## Alanine racemase, biosynthetic (alr), Pseudomonas aeruginosa

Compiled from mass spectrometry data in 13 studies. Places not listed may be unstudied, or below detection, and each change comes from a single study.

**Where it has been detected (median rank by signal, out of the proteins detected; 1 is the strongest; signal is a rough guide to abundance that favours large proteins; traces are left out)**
cultured cells (Pseudomonas aeruginosa with Pseudomonas phage WCHPA-P1) | #440 of 3400 (1 study)
cultured cells (Pseudomonas aeruginosa with Pseudomonas phage phiKZ) | #800 of 3000 (2 studies, 660 to 950)
pellicle biofilm | #630 of 1800 (1 study)
cultured cells | #1200 of 3000 (11 studies, middle half 970 to 1600)
intracellular in epithelial cells (Pseudomonas aeruginosa with Homo sapiens) | #2700 of 4200 (1 study)

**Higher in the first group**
Pseudomonas aeruginosa UCBPP-PA14 cells in MOPS minimal medium | nutrient-replete growth vs 48 h nitrogen starvation | 1.6x (n=4)

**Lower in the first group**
Pseudomonas aeruginosa clinical isolate LESB58 grown in cation-adjusted Mueller-Hinton broth | carbenicillin (4 h) vs untreated 4 h control | 1.8x (n=4)